**Transferase family protein, expressed (LOC_Os03g53360) in Oryza sativa**

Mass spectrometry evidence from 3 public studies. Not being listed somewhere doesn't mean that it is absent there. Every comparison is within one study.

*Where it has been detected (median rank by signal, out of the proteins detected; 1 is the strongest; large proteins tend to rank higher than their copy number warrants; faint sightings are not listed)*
• leaf (Oryza sativa with Magnaporthe oryzae) [#1200 of 2300 (1 study)]
• leaf [#2400 of 7500 (3 studies, 1200 to 3800)]

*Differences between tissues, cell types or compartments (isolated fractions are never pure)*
• Oryza sativa | seed vs leaf | 4.2x lower (n=3)